# SAUSA300_2513 (NmrA-like domain-containing protein) in Staphylococcus aureus

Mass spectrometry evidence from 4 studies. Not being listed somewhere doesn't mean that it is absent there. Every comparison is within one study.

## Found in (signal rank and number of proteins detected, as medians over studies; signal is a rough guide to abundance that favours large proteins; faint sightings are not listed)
cultured cells [no. 880 of 1500 (3 studies, 640 to 1100)]

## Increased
16 h vs 3 h of growth — cells of Staphylococcus aureus USA300 LAC grown in TSB — 1.6× (n=4)
growth on bovine serum vs growth on BHI — Staphylococcus aureus JE2 (MRSA) cultures grown on agar — 2.4× (n=5)

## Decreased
growth in milk vs growth on bovine serum — Staphylococcus aureus JE2 (MRSA) cultures grown on agar — 1.7× (n=5)